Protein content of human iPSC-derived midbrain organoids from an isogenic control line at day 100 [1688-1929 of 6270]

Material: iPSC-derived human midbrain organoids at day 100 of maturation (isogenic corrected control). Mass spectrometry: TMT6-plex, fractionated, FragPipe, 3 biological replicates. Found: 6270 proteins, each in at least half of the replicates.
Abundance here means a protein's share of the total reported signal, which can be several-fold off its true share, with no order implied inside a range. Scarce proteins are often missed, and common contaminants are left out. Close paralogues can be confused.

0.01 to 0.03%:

| symbol | accession | name |
| --- | --- | --- |
| ABHD10 | Q9NUJ1 | Palmitoyl-protein thioesterase ABHD10, mitochondrial |
| ABHD16A | O95870 | Phosphatidylserine lipase ABHD16A |
| ABI3BP | Q7Z7G0 | Target of Nesh-SH3 |
| ABR | Q12979 | Active breakpoint cluster region-related protein |
| ACBD3 | Q9H3P7 | Golgi resident protein GCP60 |
| ADNP | Q9H2P0 | Activity-dependent neuroprotector homeobox protein |
| ADO | Q96SZ5 | 2-aminoethanethiol dioxygenase |
| ADSS2 | P30520 | Adenylosuccinate synthetase isozyme 2 |
| AK4 | P27144 | Adenylate kinase 4, mitochondrial |
| ALDH1A2 | O94788 | Retinal dehydrogenase 2 |
| ALDH1A3 | P47895 | Retinaldehyde dehydrogenase 3 |
| ALDH4A1 | P30038 | Delta-1-pyrroline-5-carboxylate dehydrogenase, mitochondrial |
| ANGPTL2 | Q9UKU9 | Angiopoietin-related protein 2 |
| ANOS1 | P23352 | Anosmin-1 |
| ANP32B | Q92688 | Acidic leucine-rich nuclear phosphoprotein 32 family member B |
| ARFGEF1 | Q9Y6D6 | Brefeldin A-inhibited guanine nucleotide-exchange protein 1 |
| ARHGAP35 | Q9NRY4 | Rho GTPase-activating protein 35 |
| ARIH1 | Q9Y4X5 | E3 ubiquitin-protein ligase ARIH1 |
| ARL6IP5 | O75915 | PRA1 family protein 3 |
| ARPC5 | O15511 | Actin-related protein 2/3 complex subunit 5 |
| ARPIN | Q7Z6K5 | Arpin |
| ASH2L | Q9UBL3 | Set1/Ash2 histone methyltransferase complex subunit ASH2 |
| ATP13A1 | Q9HD20 | Endoplasmic reticulum transmembrane helix translocase |
| ATP6V1H | Q9UI12 | V-type proton ATPase subunit H |
| ATXN2L | Q8WWM7 | Ataxin-2-like protein |
| BCAP29 | Q9UHQ4 | B-cell receptor-associated protein 29 |
| BICD1 | Q96G01 | Protein bicaudal D homolog 1 |
| BPHL | Q86WA6 | Serine hydrolase BPHL |
| BRD4 | O60885 | Bromodomain-containing protein 4 |
| C19orf53 | Q9UNZ5 | Leydig cell tumor 10 kDa protein homolog |
| CAB39 | Q9Y376 | Calcium-binding protein 39 |
| CADM2 | Q8N3J6 | Cell adhesion molecule 2 |
| CAPG | P40121 | Macrophage-capping protein |
| CASP3 | P42574 | Caspase-3 |
| CBX5 | P45973 | Chromobox protein homolog 5 |
| CCDC50 | Q8IVM0 | Coiled-coil domain-containing protein 50 |
| CCDC80 | Q76M96 | Coiled-coil domain-containing protein 80 |
| CCDC93 | Q567U6 | Coiled-coil domain-containing protein 93 |
| CD59 | P13987 | CD59 glycoprotein |
| CD63 | P08962 | CD63 antigen |
| CDK11B | P21127 | Cyclin-dependent kinase 11B |
| CDV3 | Q9UKY7 | Protein CDV3 homolog |
| CERT1 | Q9Y5P4 | Ceramide transfer protein |
| CHMP2B | Q9UQN3 | Charged multivesicular body protein 2b |
| CILP2 | Q8IUL8 | Cartilage intermediate layer protein 2 |
| CLSTN1 | O94985 | Calsyntenin-1 |
| COPG2 | Q9UBF2 | Coatomer subunit gamma-2 |
| COPS5 | Q92905 | COP9 signalosome complex subunit 5 |
| CPSF1 | Q10570 | Cleavage and polyadenylation specificity factor subunit 1 |
| CRK | P46108 | Adapter molecule crk |
| CRYL1 | Q9Y2S2 | Lambda-crystallin homolog |
| CSTF1 | Q05048 | Cleavage stimulation factor subunit 1 |
| CTNNA2 | P26232 | Catenin alpha-2 |
| CTNNBL1 | Q8WYA6 | Beta-catenin-like protein 1 |
| CTSZ | Q9UBR2 | Cathepsin Z |
| CYP1B1 | Q16678 | Cytochrome P450 1B1 |
| DCLK2 | Q8N568 | Serine/threonine-protein kinase DCLK2 |
| DCPS | Q96C86 | m7GpppX diphosphatase |
| DCTN2 | Q13561 | Dynactin subunit 2 |
| DCTN4 | Q9UJW0 | Dynactin subunit 4 |
| DDX50 | Q9BQ39 | ATP-dependent RNA helicase DDX50 |
| DGLUCY | Q7Z3D6 | D-glutamate cyclase, mitochondrial |
| DPM1 | O60762 | Dolichol-phosphate mannosyltransferase subunit 1 |
| DYNC1I1 | O14576 | Cytoplasmic dynein 1 intermediate chain 1 |
| EHD3 | Q9NZN3 | EH domain-containing protein 3 |
| EIF3D | O15371 | Eukaryotic translation initiation factor 3 subunit D |
| EIF6 | P56537 | Eukaryotic translation initiation factor 6 |
| EMD | P50402 | Emerin |
| EPDR1 | Q9UM22 | Mammalian ependymin-related protein 1 |
| EPS15 | P42566 | Epidermal growth factor receptor substrate 15 |
| ERGIC1 | Q969X5 | Endoplasmic reticulum-Golgi intermediate compartment protein 1 |
| ERLIN1 | O75477 | Erlin-1 |
| EXOC5 | O00471 | Exocyst complex component 5 |
| FABP5 | Q01469 | Fatty acid-binding protein 5 |
| FAF2 | Q96CS3 | FAS-associated factor 2 |
| FDXR | P22570 | NADPH:adrenodoxin oxidoreductase, mitochondrial |
| FMNL2 | Q96PY5 | Formin-like protein 2 |
| FSD1 | Q9BTV5 | Fibronectin type III and SPRY domain-containing protein 1 |
| FTO | Q9C0B1 | Alpha-ketoglutarate-dependent dioxygenase FTO |
| FUT8 | Q9BYC5 | Alpha-(1,6)-fucosyltransferase |
| G3BP1 | Q13283 | Ras GTPase-activating protein-binding protein 1 |
| GBP1 | P32455 | Guanylate-binding protein 1 |
| GCDH | Q92947 | Glutaryl-CoA dehydrogenase, mitochondrial |
| GDAP1 | Q8TB36 | Ganglioside-induced differentiation-associated protein 1 |
| GNL3 | Q9BVP2 | Guanine nucleotide-binding protein-like 3 |
| GOLGA5 | Q8TBA6 | Golgin subfamily A member 5 |
| GUK1 | Q16774 | Guanylate kinase |
| HACD3 | Q9P035 | Very-long-chain (3R)-3-hydroxyacyl-CoA dehydratase 3 |
| HDAC1 | Q13547 | Histone deacetylase 1 |
| HDAC6 | Q9UBN7 | Protein deacetylase HDAC6 |
| HECTD1 | Q9ULT8 | E3 ubiquitin-protein ligase HECTD1 |
| HMGCL | P35914 | Hydroxymethylglutaryl-CoA lyase, mitochondrial |
| HMOX2 | P30519 | Heme oxygenase 2 |
| HSPE1 | P61604 | 10 kDa heat shock protein, mitochondrial |
| HTATSF1 | O43719 | 17S U2 SnRNP complex component HTATSF1 |
| ITGA5 | P08648 | Integrin alpha-5 |
| JUP | P14923 | Junction plakoglobin |
| KIFBP | Q96EK5 | KIF-binding protein |
| KLC2 | Q9H0B6 | Kinesin light chain 2 |
| KRT18 | P05783 | Keratin, type I cytoskeletal 18 |
| LANCL1 | O43813 | Glutathione S-transferase LANCL1 |
| LLGL1 | Q15334 | Lethal(2) giant larvae protein homolog 1 |
| LNPEP | Q9UIQ6 | Leucyl-cystinyl aminopeptidase |
| LZIC | Q8WZA0 | Protein LZIC |
| MACROH2A2 | Q9P0M6 | Core histone macro-H2A.2 |
| MAGT1 | Q9H0U3 | Dolichyl-diphosphooligosaccharide--protein glycosyltransferase subunit MAGT1 |
| MAP1LC3A | Q9H492 | Microtubule-associated protein 1 light chain 3 alpha |
| MAP2K4 | P45985 | Dual specificity mitogen-activated protein kinase kinase 4 |
| MAPK8IP3 | Q9UPT6 | C-Jun-amino-terminal kinase-interacting protein 3 |
| MBOAT7 | Q96N66 | Membrane-bound acylglycerophosphatidylinositol O-acyltransferase MBOAT7 |
| ME1 | P48163 | NADP-dependent malic enzyme |
| MFAP2 | P55001 | Microfibrillar-associated protein 2 |
| MMP2 | P08253 | 72 kDa type IV collagenase |
| MMUT | P22033 | Methylmalonyl-CoA mutase, mitochondrial |
| MOSPD2 | Q8NHP6 | Motile sperm domain-containing protein 2 |
| MPP2 | Q14168 | MAGUK p55 subfamily member 2 |
| MPRIP | Q6WCQ1 | Myosin phosphatase Rho-interacting protein |
| MRPS27 | Q92552 | Small ribosomal subunit protein mS27 |
| MTRES1 | Q9P0P8 | Mitochondrial transcription rescue factor 1 |
| MYCBP2 | O75592 | E3 ubiquitin-protein ligase MYCBP2 |
| NAE1 | Q13564 | NEDD8-activating enzyme E1 regulatory subunit |
| NAGA | P17050 | Alpha-N-acetylgalactosaminidase |
| NCSTN | Q92542 | Nicastrin |
| NDRG1 | Q92597 | Protein NDRG1 |
| NDUFS7 | O75251 | NADH dehydrogenase [ubiquinone] iron-sulfur protein 7, mitochondrial |
| NECAP1 | Q8NC96 | Adaptin ear-binding coat-associated protein 1 |
| NEMF | O60524 | Ribosome quality control complex subunit NEMF |
| NIPBL | Q6KC79 | Nipped-B-like protein |
| NOTCH2 | Q04721 | Neurogenic locus notch homolog protein 2 |
| NT5DC3 | Q86UY8 | 5'-nucleotidase domain-containing protein 3 |
| NUP107 | P57740 | Nuclear pore complex protein Nup107 |
| NUP153 | P49790 | Nuclear pore complex protein Nup153 |
| NUP160 | Q12769 | Nuclear pore complex protein Nup160 |
| PAFAH1B3 | Q15102 | Platelet-activating factor acetylhydrolase IB subunit alpha1 |
| PBRM1 | Q86U86 | Protein polybromo-1 |
| PCCB | P05166 | Propionyl-CoA carboxylase beta chain, mitochondrial |
| PCYOX1L | Q8NBM8 | Prenylcysteine oxidase 1-like |
| PCYT1A | P49585 | Choline-phosphate cytidylyltransferase A |
| PCYT2 | Q99447 | Ethanolamine-phosphate cytidylyltransferase |
| PDXK | O00764 | Pyridoxal kinase |
| PEPD | P12955 | Xaa-Pro dipeptidase |
| PGAM5 | Q96HS1 | Serine/threonine-protein phosphatase PGAM5, mitochondrial |
| PIP4K2C | Q8TBX8 | Phosphatidylinositol 5-phosphate 4-kinase type-2 gamma |
| PLAT | P00750 | Tissue-type plasminogen activator |
| PLBD2 | Q8NHP8 | Putative phospholipase B-like 2 |
| PLCB1 | Q9NQ66 | 1-phosphatidylinositol 4,5-bisphosphate phosphodiesterase beta-1 |
| PLCB3 | Q01970 | 1-phosphatidylinositol 4,5-bisphosphate phosphodiesterase beta-3 |
| PLOD2 | O00469 | Procollagen-lysine,2-oxoglutarate 5-dioxygenase 2 |
| PMPCA | Q10713 | Mitochondrial-processing peptidase subunit alpha |
| POLDIP3 | Q9BY77 | Polymerase delta-interacting protein 3 |
| POTEJ | P0CG39 | POTE ankyrin domain family member J |
| PPCS | Q9HAB8 | Phosphopantothenate--cysteine ligase |
| PPIP5K2 | O43314 | Inositol hexakisphosphate and diphosphoinositol-pentakisphosphate kinase 2 |
| PPM1B | O75688 | Protein phosphatase 1B |
| PPP1R9B | Q96SB3 | Neurabin-2 |
| PPP2R5E | Q16537 | Serine/threonine-protein phosphatase 2A 56 kDa regulatory subunit epsilon isoform |
| PPP6C | O00743 | Serine/threonine-protein phosphatase 6 catalytic subunit |
| PRKAA1 | Q13131 | 5'-AMP-activated protein kinase catalytic subunit alpha-1 |
| PRKAG1 | P54619 | 5'-AMP-activated protein kinase subunit gamma-1 |
| PRKAR2B | P31323 | cAMP-dependent protein kinase type II-beta regulatory subunit |
| PRKCD | Q05655 | Protein kinase C delta type |
| PRPF4 | O43172 | U4/U6 small nuclear ribonucleoprotein Prp4 |
| PRRC1 | Q96M27 | Protein PRRC1 |
| PRSS23 | O95084 | Serine protease 23 |
| PSMB2 | P49721 | Proteasome subunit beta type-2 |
| PTGR1 | Q14914 | Prostaglandin reductase 1 |
| PTK2 | Q05397 | Focal adhesion kinase 1 |
| PTPN1 | P18031 | Tyrosine-protein phosphatase non-receptor type 1 |
| RAB13 | P51153 | Ras-related protein Rab-13 |
| RAB1B | Q9H0U4 | Ras-related protein Rab-1B |
| RAB39B | Q96DA2 | Ras-related protein Rab-39B |
| RAB6B | Q9NRW1 | Ras-related protein Rab-6B |
| RABGGTA | Q92696 | Geranylgeranyl transferase type-2 subunit alpha |
| RAD23B | P54727 | UV excision repair protein RAD23 homolog B |
| RALGAPB | Q86X10 | Ral GTPase-activating protein subunit beta |
| RAP1GAP | P47736 | Rap1 GTPase-activating protein 1 |
| RAPH1 | Q70E73 | Ras-associated and pleckstrin homology domains-containing protein 1 |
| RBM15 | Q96T37 | RNA-binding protein 15 |
| RBMXL1 | Q96E39 | RNA binding motif protein, X-linked-like-1 |
| ROCK1 | Q13464 | Rho-associated protein kinase 1 |
| RPL32 | P62910 | Large ribosomal subunit protein eL32 |
| RPS26 | P62854 | Small ribosomal subunit protein eS26 |
| RPS27L | Q71UM5 | Ribosomal protein eS27-like |
| RPSA | P08865 | Small ribosomal subunit protein uS2 |
| RTF1 | Q92541 | RNA polymerase-associated protein RTF1 homolog |
| RUFY2 | Q8WXA3 | RUN and FYVE domain-containing protein 2 |
| S100A11 | P31949 | Protein S100-A11 |
| SDCBP | O00560 | Syntenin-1 |
| SDF2 | Q99470 | Stromal cell-derived factor 2 |
| SDF4 | Q9BRK5 | 45 kDa calcium-binding protein |
| SEC13 | P55735 | Protein SEC13 homolog |
| SEPTIN8 | Q92599 | Septin-8 |
| SERPINB6 | P35237 | Serpin B6 |
| SERPINF1 | P36955 | Pigment epithelium-derived factor |
| SF1 | Q15637 | Splicing factor 1 |
| SFRP2 | Q96HF1 | Secreted frizzled-related protein 2 |
| SFXN1 | Q9H9B4 | Sideroflexin-1 |
| SGSH | P51688 | N-sulphoglucosamine sulphohydrolase |
| SHFL | Q9NUL5 | Shiftless antiviral inhibitor of ribosomal frameshifting protein |
| SIRT2 | Q8IXJ6 | NAD-dependent protein deacetylase sirtuin-2 |
| SLC16A3 | O15427 | Monocarboxylate transporter 4 |
| SLC2A3 | P11169 | Solute carrier family 2, facilitated glucose transporter member 3 |
| SLIT3 | O75094 | Slit homolog 3 protein |
| SMARCA1 | P28370 | SWI/SNF-related matrix-associated actin-dependent regulator of chromatin subfamily A member 1 |
| SMOC1 | Q9H4F8 | SPARC-related modular calcium-binding protein 1 |
| SMYD1 | Q8NB12 | Histone-lysine N-methyltransferase SMYD1 |
| SNTB1 | Q13884 | Beta-1-syntrophin |
| SNX9 | Q9Y5X1 | Sorting nexin-9 |
| SSR3 | Q9UNL2 | Translocon-associated protein subunit gamma |
| STAT5B | P51692 | Signal transducer and activator of transcription 5B |
| STAT6 | P42226 | Signal transducer and activator of transcription 6 |
| STBD1 | O95210 | Starch-binding domain-containing protein 1 |
| STX12 | Q86Y82 | Syntaxin-12 |
| STXBP3 | O00186 | Syntaxin-binding protein 3 |
| SUB1 | P53999 | Activated RNA polymerase II transcriptional coactivator p15 |
| SV2A | Q7L0J3 | Synaptic vesicle glycoprotein 2A |
| TAF15 | Q92804 | TATA-binding protein-associated factor 2N |
| THOC2 | Q8NI27 | THO complex subunit 2 |
| THUMPD1 | Q9NXG2 | THUMP domain-containing protein 1 |
| TIAM1 | Q13009 | Rho guanine nucleotide exchange factor TIAM1 |
| TMOD3 | Q9NYL9 | Tropomodulin-3 |
| TNPO3 | Q9Y5L0 | Transportin-3 |
| TOM1 | O60784 | Target of Myb1 membrane trafficking protein |
| TPD52L2 | O43399 | Tumor protein D54 |
| TRIM72 | Q6ZMU5 | Tripartite motif-containing protein 72 |
| TRIOBP | Q9H2D6 | TRIO and F-actin-binding protein |
| TRIP11 | Q15643 | Thyroid receptor-interacting protein 11 |
| TSNAX | Q99598 | Translin-associated protein X |
| TUBB6 | Q9BUF5 | Tubulin beta-6 chain |
| TWF1 | Q12792 | Twinfilin-1 |
| UAP1L1 | Q3KQV9 | UDP-N-acetylhexosamine pyrophosphorylase-like protein 1 |
| UBE2O | Q9C0C9 | (E3-independent) E2 ubiquitin-conjugating enzyme |
| UBFD1 | O14562 | Ubiquitin domain-containing protein UBFD1 |
| UGGT2 | Q9NYU1 | UDP-glucose:glycoprotein glucosyltransferase 2 |
| UNC45A | Q9H3U1 | Protein unc-45 homolog A |
| USP24 | Q9UPU5 | Ubiquitin carboxyl-terminal hydrolase 24 |
| VPS33B | Q9H267 | Vacuolar protein sorting-associated protein 33B |
| VPS45 | Q9NRW7 | Vacuolar protein sorting-associated protein 45 |
| VWA5A | O00534 | von Willebrand factor A domain-containing protein 5A |
| WDR11 | Q9BZH6 | WD repeat-containing protein 11 |
| YKT6 | O15498 | Synaptobrevin homolog YKT6 |
| YWHAB | P31946 | 14-3-3 protein beta/alpha |